== Synaptotagmin-1 (SYT1), Bos taurus ==

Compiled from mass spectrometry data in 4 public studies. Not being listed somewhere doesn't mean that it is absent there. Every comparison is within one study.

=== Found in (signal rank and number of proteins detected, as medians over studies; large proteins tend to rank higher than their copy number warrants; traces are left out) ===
- arcuate nucleus [#150 of 4300 (1 study)]
- cerebral cortex [#92 of 1200 (1 study)]
- anterior pituitary [#2200 of 3800 (1 study)]

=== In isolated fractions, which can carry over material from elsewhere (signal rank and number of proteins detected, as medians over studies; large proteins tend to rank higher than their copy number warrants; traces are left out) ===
- rod outer segments, membranes [#62 of 2900 (1 study)]